## Mageb4, Melanoma-associated antigen B4, Mus musculus

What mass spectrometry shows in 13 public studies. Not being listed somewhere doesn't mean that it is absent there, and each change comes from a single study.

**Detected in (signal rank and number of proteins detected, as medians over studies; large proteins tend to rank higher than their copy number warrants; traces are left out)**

• spermatogonia; no. 98 of 5900 (2 studies, 51 to 150)
• spermatocytes; no. 320 of 7000 (1 study)
• round spermatids; no. 1600 of 6100 (2 studies, 1400 to 1800)
• testis; no. 2000 of 6600 (6 studies, 800 to 4100)
• GT1-7 cells; no. 2100 of 3700 (1 study)

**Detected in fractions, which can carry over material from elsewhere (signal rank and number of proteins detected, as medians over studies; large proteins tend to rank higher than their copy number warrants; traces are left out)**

• leptotene/zygotene spermatocytes, chromatin; no. 140 of 1700 (1 study)
• testis, 80S ribosomes; no. 260 of 1400 (1 study)

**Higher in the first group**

• round spermatids vs late diplotene spermatocytes [sorted male germ cells from mouse testis]: 1.6× (n=3)

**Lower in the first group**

• postnatal day 10 vs day 5 [oocytes isolated from mouse ovaries]: 4.2× (n=6)